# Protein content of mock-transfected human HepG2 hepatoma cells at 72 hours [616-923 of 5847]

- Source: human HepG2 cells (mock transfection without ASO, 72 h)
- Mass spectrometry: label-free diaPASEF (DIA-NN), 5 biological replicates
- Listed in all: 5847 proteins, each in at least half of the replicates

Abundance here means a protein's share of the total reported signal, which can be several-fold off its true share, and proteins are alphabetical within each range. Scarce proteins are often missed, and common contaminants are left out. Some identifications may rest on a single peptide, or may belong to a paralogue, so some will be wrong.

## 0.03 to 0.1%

| gene name | name |
| --- | --- |
| AGL | Glycogen debranching enzyme |
| ALDH7A1 | Alpha-aminoadipic semialdehyde dehydrogenase |
| AP1B1 | AP-1 complex subunit beta-1 |
| ARPC2 | Actin-related protein 2/3 complex subunit 2 |
| BCAP31 | B-cell receptor-associated protein 31 |
| CSNK2B | Casein kinase II subunit beta |
| CTNNBL1 | Beta-catenin-like protein 1 |
| EIF3A | Eukaryotic translation initiation factor 3 subunit A |
| EIF3J | Eukaryotic translation initiation factor 3 subunit J |
| EIF3L | Eukaryotic translation initiation factor 3 subunit L |
| ELAVL1 | ELAV-like protein 1 |
| FAU | Ubiquitin-like FUBI-ribosomal protein eS30 fusion protein |
| GK | Glycerol kinase |
| H1-5 | Histone H1.5 |
| HADH | Hydroxyacyl-coenzyme A dehydrogenase, mitochondrial |
| HSD17B11 | Estradiol 17-beta-dehydrogenase 11 |
| HSPA4 | Heat shock 70 kDa protein 4 |
| MAPRE1 | Microtubule-associated protein RP/EB family member 1 |
| MCFD2 | Multiple coagulation factor deficiency protein 2 |
| MPST | 3-mercaptopyruvate sulfurtransferase |
| MSH2 | DNA mismatch repair protein Msh2 |
| MTHFD2 | Bifunctional methylenetetrahydrofolate dehydrogenase/cyclohydrolase, mitochondrial |
| MYH10 | Myosin-10 |
| NARS1 | Asparagine--tRNA ligase, cytoplasmic |
| NASP | Nuclear autoantigenic sperm protein |
| NOP56 | Nucleolar protein 56 |
| PCMT1 | Protein-L-isoaspartate(D-aspartate) O-methyltransferase |
| PDHB | Pyruvate dehydrogenase E1 component subunit beta, mitochondrial |
| PPP1CA | Serine/threonine-protein phosphatase PP1-alpha catalytic subunit |
| PSMA5 | Proteasome subunit alpha type-5 |
| RPL8 | Large ribosomal subunit protein uL2 |
| SDHB | Succinate dehydrogenase [ubiquinone] iron-sulfur subunit, mitochondrial |
| SERPINH1 | Serpin H1 |
| TKFC | Triokinase/FMN cyclase |
| TUBB6 | Tubulin beta-6 chain |
| UBE2D3 | Ubiquitin-conjugating enzyme E2 D3 |

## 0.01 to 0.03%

| symbol | description |
| --- | --- |
| ABCF1 | ATP-binding cassette sub-family F member 1 |
| ACO2 | Aconitate hydratase, mitochondrial |
| ACOT1 | Acyl-coenzyme A thioesterase 1 |
| ACTR3 | Actin-related protein 3 |
| AFG2A | ATPase family gene 2 protein homolog A |
| AHNAK | Neuroblast differentiation-associated protein AHNAK |
| AIMP1 | Aminoacyl tRNA synthase complex-interacting multifunctional protein 1 |
| AK6 | Adenylate kinase isoenzyme 6 |
| AKR1A1 | Aldo-keto reductase family 1 member A1 |
| ALDH3A2 | Aldehyde dehydrogenase family 3 member A2 |
| ALYREF | THO complex subunit 4 |
| APEH | Acylamino-acid-releasing enzyme |
| API5 | Apoptosis inhibitor 5 |
| APOE | Apolipoprotein E |
| ARCN1 | Coatomer subunit delta |
| ARF6 | ADP-ribosylation factor 6 |
| ARSB | Arylsulfatase B |
| ASAP2 | Arf-GAP with SH3 domain, ANK repeat and PH domain-containing protein 2 |
| ASNS | Asparagine synthetase [glutamine-hydrolyzing] |
| ASPH | Aspartyl/asparaginyl beta-hydroxylase |
| ASS1 | Argininosuccinate synthase |
| ATAD3B | ATPase family AAA domain-containing protein 3B |
| ATOX1 | Copper transport protein ATOX1 |
| ATP2A2 | Sarcoplasmic/endoplasmic reticulum calcium ATPase 2 |
| ATP5PB | ATP synthase peripheral stalk subunit b, mitochondrial |
| BAG2 | BAG family molecular chaperone regulator 2 |
| BCCIP | BRCA2 and CDKN1A-interacting protein |
| BLMH | Bleomycin hydrolase |
| BLVRA | Biliverdin reductase A |
| BUB3 | Mitotic checkpoint protein BUB3 |
| CAND1 | Cullin-associated NEDD8-dissociated protein 1 |
| CAT | Catalase |
| CBX3 | Chromobox protein homolog 3 |
| CCAR2 | Cell cycle and apoptosis regulator protein 2 |
| CDC42 | Cell division control protein 42 homolog |
| CFL2 | Cofilin-2 |
| CLIC5 | Chloride intracellular channel protein 5 |
| CNOT3 | CCR4-NOT transcription complex subunit 3 |
| COPG1 | Coatomer subunit gamma-1 |
| COX6C | Cytochrome c oxidase subunit 6C |
| CPNE3 | Copine-3 |
| CPPED1 | Serine/threonine-protein phosphatase CPPED1 |
| CRKL | Crk-like protein |
| CRMP1 | Dihydropyrimidinase-related protein 1 |
| CTNND1 | Catenin delta-1 |
| CUTA | Protein CutA |
| DARS1 | Aspartate--tRNA ligase, cytoplasmic |
| DCAF13 | DDB1- and CUL4-associated factor 13 |
| DCXR | L-xylulose reductase |
| DDAH1 | N(G),N(G)-dimethylarginine dimethylaminohydrolase 1 |
| DDB1 | DNA damage-binding protein 1 |
| DDX3X | ATP-dependent RNA helicase DDX3X |
| DDX4 | Probable ATP-dependent RNA helicase DDX4 |
| DDX50 | ATP-dependent RNA helicase DDX50 |
| DHX15 | ATP-dependent RNA helicase DHX15 |
| DLAT | Dihydrolipoyllysine-residue acetyltransferase component of pyruvate dehydrogenase complex, mitochondrial |
| DNAJA2 | DnaJ homolog subfamily A member 2 |
| DNPEP | Aspartyl aminopeptidase |
| DPY30 | Protein dpy-30 homolog |
| DPYSL5 | Dihydropyrimidinase-related protein 5 |
| DSP | Desmoplakin |
| DTYMK | Thymidylate kinase |
| DYNC1H1 | Cytoplasmic dynein 1 heavy chain 1 |
| DYNLL1 | Dynein light chain 1, cytoplasmic |
| EEF1E1 | Eukaryotic translation elongation factor 1 epsilon-1 |
| EIF1AY | Eukaryotic translation initiation factor 1A, Y-chromosomal |
| EIF2S1 | Eukaryotic translation initiation factor 2 subunit 1 |
| EIF3C | Eukaryotic translation initiation factor 3 subunit C |
| EIF3D | Eukaryotic translation initiation factor 3 subunit D |
| EIF3F | Eukaryotic translation initiation factor 3 subunit F |
| EIF3I | Eukaryotic translation initiation factor 3 subunit I |
| EIF3K | Eukaryotic translation initiation factor 3 subunit K |
| EIF3M | Eukaryotic translation initiation factor 3 subunit M |
| EIF4G1 | Eukaryotic translation initiation factor 4 gamma 1 |
| EIF5B | Eukaryotic translation initiation factor 5B |
| ENO3 | Beta-enolase |
| EPHX1 | Epoxide hydrolase 1 |
| EPRS1 | Bifunctional glutamate/proline--tRNA ligase |
| ERBIN | Erbin |
| ERP44 | Endoplasmic reticulum resident protein 44 |
| FAHD1 | Oxaloacetate tautomerase FAHD1, mitochondrial |
| FBXO2 | F-box only protein 2 |
| FDFT1 | Squalene synthase |
| FEN1 | Flap endonuclease 1 |
| FKBP4 | Peptidyl-prolyl cis-trans isomerase FKBP4 |
| FN1 | Fibronectin |
| FSCN1 | Fascin |
| FUBP3 | Far upstream element-binding protein 3 |
| G3BP1 | Ras GTPase-activating protein-binding protein 1 |
| GAR1 | H/ACA ribonucleoprotein complex subunit 1 |
| GARS1 | Glycine--tRNA ligase |
| GGH | Gamma-glutamyl hydrolase |
| GLRX3 | Glutaredoxin-3 |
| GLS | Glutaminase kidney isoform, mitochondrial |
| GNB1 | Guanine nucleotide-binding protein G(I)/G(S)/G(T) subunit beta-1 |
| GNB3 | Guanine nucleotide-binding protein G(I)/G(S)/G(T) subunit beta-3 |
| GORASP2 | Golgi reassembly-stacking protein 2 |
| GPT2 | Alanine aminotransferase 2 |
| H1-10 | Histone H1.10 |
| HDAC1 | Histone deacetylase 1 |
| HDLBP | Vigilin |
| HEXB | Beta-hexosaminidase subunit beta |
| HK1 | Hexokinase-1 |
| HLA-C | HLA class I histocompatibility antigen, C alpha chain |
| HMGB3 | High mobility group protein B3 |
| HNRNPA0 | Heterogeneous nuclear ribonucleoprotein A0 |
| HP1BP3 | Heterochromatin protein 1-binding protein 3 |
| HPRT1 | Hypoxanthine-guanine phosphoribosyltransferase |
| ICAM1 | Intercellular adhesion molecule 1 |
| IGF2BP3 | Insulin-like growth factor 2 mRNA-binding protein 3 |
| IMMT | MICOS complex subunit MIC60 |
| IPO4 | Importin-4 |
| ITGB1 | Integrin beta-1 |
| IVD | Isovaleryl-CoA dehydrogenase, mitochondrial |
| KIF5A | Kinesin heavy chain isoform 5A |
| LAP3 | Cytosol aminopeptidase |
| LBR | Delta(14)-sterol reductase LBR |
| LMAN2 | Vesicular integral-membrane protein VIP36 |
| LONP1 | Lon protease homolog, mitochondrial |
| LRRC47 | Leucine-rich repeat-containing protein 47 |
| LRRK1 | Leucine-rich repeat serine/threonine-protein kinase 1 |
| LSM3 | U6 snRNA-associated Sm-like protein LSm3 |
| LYPLA1 | Acyl-protein thioesterase 1 |
| MACROD1 | ADP-ribose glycohydrolase MACROD1 |
| MACROH2A1 | Core histone macro-H2A.1 |
| MANF | Mesencephalic astrocyte-derived neurotrophic factor |
| MAP4 | Microtubule-associated protein 4 |
| MAPK15 | Mitogen-activated protein kinase 15 |
| MAT2A | S-adenosylmethionine synthase isoform type-2 |
| MCM3 | DNA replication licensing factor MCM3 |
| MESD | LRP chaperone MESD |
| MLEC | Malectin |
| MORF4L1 | Mortality factor 4-like protein 1 |
| MT-ATP6 | ATP synthase F(0) complex subunit a |
| MTHFD1L | Monofunctional C1-tetrahydrofolate synthase, mitochondrial |
| MVD | Diphosphomevalonate decarboxylase |
| MYL12B | Myosin regulatory light chain 12B |
| NACA | Nascent polypeptide-associated complex subunit alpha, muscle-specific form |
| NACA2 | Nascent polypeptide-associated complex subunit alpha-2 |
| NAP1L4 | Nucleosome assembly protein 1-like 4 |
| NDUFA13 | NADH dehydrogenase [ubiquinone] 1 alpha subcomplex subunit 13 |
| NDUFA2 | NADH dehydrogenase [ubiquinone] 1 alpha subcomplex subunit 2 |
| NDUFAB1 | Acyl carrier protein, mitochondrial |
| NDUFB4 | NADH dehydrogenase [ubiquinone] 1 beta subcomplex subunit 4 |
| NDUFS1 | NADH-ubiquinone oxidoreductase 75 kDa subunit, mitochondrial |
| NDUFS7 | NADH dehydrogenase [ubiquinone] iron-sulfur protein 7, mitochondrial |
| NMT1 | Glycylpeptide N-tetradecanoyltransferase 1 |
| NOP2 | 28S rRNA (cytosine(4447)-C(5))-methyltransferase |
| NPEPPS | Puromycin-sensitive aminopeptidase |
| NPEPPSL1 | Puromycin-sensitive aminopeptidase-like protein |
| NUDT21 | Cleavage and polyadenylation specificity factor subunit 5 |
| NUP93 | Nuclear pore complex protein Nup93 |
| P4HA1 | Prolyl 4-hydroxylase subunit alpha-1 |
| PAFAH1B2 | Platelet-activating factor acetylhydrolase IB subunit alpha2 |
| PAFAH1B3 | Platelet-activating factor acetylhydrolase IB subunit alpha1 |
| PARP1 | Poly [ADP-ribose] polymerase 1 |
| PCYOX1 | Prenylcysteine oxidase 1 |
| PDAP1 | 28 kDa heat- and acid-stable phosphoprotein |
| PDHA1 | Pyruvate dehydrogenase E1 component subunit alpha, somatic form, mitochondrial |
| PDXDC1 | Pyridoxal-dependent decarboxylase domain-containing protein 1 |
| PFKL | ATP-dependent 6-phosphofructokinase, liver type |
| PGM1 | Phosphoglucomutase-1 |
| PKIB | cAMP-dependent protein kinase inhibitor beta |
| PMM2 | Phosphomannomutase 2 |
| PMPCA | Mitochondrial-processing peptidase subunit alpha |
| PNP | Purine nucleoside phosphorylase |
| PNPO | Pyridoxine-5'-phosphate oxidase |
| PPID | Peptidyl-prolyl cis-trans isomerase D |
| PPIL1 | Peptidyl-prolyl cis-trans isomerase-like 1 |
| PPME1 | Protein phosphatase methylesterase 1 |
| PPP2CB | Serine/threonine-protein phosphatase 2A catalytic subunit beta isoform |
| PRKAR1A | cAMP-dependent protein kinase type I-alpha regulatory subunit |
| PRMT1 | Protein arginine N-methyltransferase 1 |
| PRMT5 | Protein arginine N-methyltransferase 5 |
| PSMB3 | Proteasome subunit beta type-3 |
| PSMC1 | 26S proteasome regulatory subunit 4 |
| PSMC2 | 26S proteasome regulatory subunit 7 |
| PSMD11 | 26S proteasome non-ATPase regulatory subunit 11 |
| PSMD8 | 26S proteasome non-ATPase regulatory subunit 8 |
| PSMF1 | Proteasome inhibitor PI31 subunit |
| PSPC1 | Paraspeckle component 1 |
| PSPH | Phosphoserine phosphatase |
| PTBP3 | Polypyrimidine tract-binding protein 3 |
| PTMA | Prothymosin alpha |
| PUS1 | Pseudouridylate synthase 1 homolog |
| PYGB | Glycogen phosphorylase, brain form |
| QARS1 | Glutamine--tRNA ligase |
| QDPR | Dihydropteridine reductase |
| QKI | KH domain-containing RNA-binding protein QKI |
| QPRT | Nicotinate-nucleotide pyrophosphorylase [carboxylating] |
| RAB1A | Ras-related protein Rab-1A |
| RAB2B | Ras-related protein Rab-2B |
| RAB6A | Ras-related protein Rab-6A |
| RALA | Ras-related protein Ral-A |
| RAP1A | Ras-related protein Rap-1A |
| RBM39 | RNA-binding protein 39 |
| REEP5 | Receptor expression-enhancing protein 5 |
| RNH1 | Ribonuclease inhibitor |
| RPL18A | Large ribosomal subunit protein eL20 |
| RPL28 | Large ribosomal subunit protein eL28 |
| RPL32 | Large ribosomal subunit protein eL32 |
| RPL36 | Large ribosomal subunit protein eL36 |
| RPRD1B | Regulation of nuclear pre-mRNA domain-containing protein 1B |
| RPS17 | Small ribosomal subunit protein eS17 |
| RPS6KA1 | Ribosomal protein S6 kinase alpha-1 |
| RPS6KA3 | Ribosomal protein S6 kinase alpha-3 |
| SAFB | Scaffold attachment factor B1 |
| SARS1 | Serine--tRNA ligase, cytoplasmic |
| SEC22B | Vesicle-trafficking protein SEC22b |
| SEC23A | Protein transport protein Sec23A |
| SEC23B | Protein transport protein Sec23B |
| SEC61A1 | Protein transport protein Sec61 subunit alpha isoform 1 |
| SEPTIN9 | Septin-9 |
| SF3B2 | Splicing factor 3B subunit 2 |
| SHMT1 | Serine hydroxymethyltransferase, cytosolic |
| SKP1 | S-phase kinase-associated protein 1 |
| SLC1A5 | Neutral amino acid transporter B(0) |
| SLC25A6 | ADP/ATP translocase 3 |
| SLC2A3 | Solute carrier family 2, facilitated glucose transporter member 3 |
| SLC38A2 | Sodium-coupled neutral amino acid symporter 2 |
| SMC1A | Structural maintenance of chromosomes protein 1A |
| SNRNP200 | U5 small nuclear ribonucleoprotein 200 kDa helicase |
| SNRPA | U1 small nuclear ribonucleoprotein A |
| SNRPA1 | U2 small nuclear ribonucleoprotein A' |
| SNRPB | Small nuclear ribonucleoprotein-associated proteins B and B' |
| SNRPF | Small nuclear ribonucleoprotein F |
| SNU13 | NHP2-like protein 1 |
| SOD2 | Superoxide dismutase [Mn], mitochondrial |
| SORD | Sorbitol dehydrogenase |
| SRPRB | Signal recognition particle receptor subunit beta |
| SRSF10 | Serine/arginine-rich splicing factor 10 |
| STRBP | Spermatid perinuclear RNA-binding protein |
| STT3B | Dolichyl-diphosphooligosaccharide--protein glycosyltransferase subunit STT3B |
| SULT1A4 | Sulfotransferase 1A4 |
| SURF4 | Surfeit locus protein 4 |
| SYNGR2 | Synaptogyrin-2 |
| TARS1 | Threonine--tRNA ligase 1, cytoplasmic |
| TBCA | Tubulin-specific chaperone A |
| TFG | Protein TFG |
| TLN1 | Talin-1 |
| TM9SF4 | Transmembrane 9 superfamily member 4 |
| TMED5 | Transmembrane emp24 domain-containing protein 5 |
| TMPO | Lamina-associated polypeptide 2, isoform alpha |
| TMX1 | Thioredoxin-related transmembrane protein 1 |
| TOMM40 | Mitochondrial import receptor subunit TOM40 homolog |
| TOMM70 | Mitochondrial import receptor subunit TOM70 |
| TOP1 | DNA topoisomerase 1 |
| TOP1MT | DNA topoisomerase I, mitochondrial |
| TPT1 | Translationally-controlled tumor protein |
| TST | Thiosulfate sulfurtransferase |
| TXNDC17 | Thioredoxin domain-containing protein 17 |
| TXNRD1 | Thioredoxin reductase 1, cytoplasmic |
| U2SURP | U2 snRNP-associated SURP motif-containing protein |
| UBA1 | Ubiquitin-like modifier-activating enzyme 1 |
| UBA2 | SUMO-activating enzyme subunit 2 |
| UBE2L3 | Ubiquitin-conjugating enzyme E2 L3 |
| UBQLN1 | Ubiquilin-1 |
| UBR4 | E3 ubiquitin-protein ligase UBR4 |
| UGGT1 | UDP-glucose:glycoprotein glucosyltransferase 1 |
| UGP2 | UTP--glucose-1-phosphate uridylyltransferase |
| UQCRC1 | Cytochrome b-c1 complex subunit 1, mitochondrial |
| USO1 | General vesicular transport factor p115 |
| USP7 | Ubiquitin carboxyl-terminal hydrolase 7 |
| VAPA | Vesicle-associated membrane protein-associated protein A |
| VAPB | Vesicle-associated membrane protein-associated protein B/C |
| VPS35 | Vacuolar protein sorting-associated protein 35 |
| VSNL1 | Visinin-like protein 1 |
| WDR12 | Ribosome biogenesis protein WDR12 |
| WDR43 | WD repeat-containing protein 43 |
| WFS1 | Wolframin |
| YBX1 | Y-box-binding protein 1 |
| YWHAH | 14-3-3 protein eta |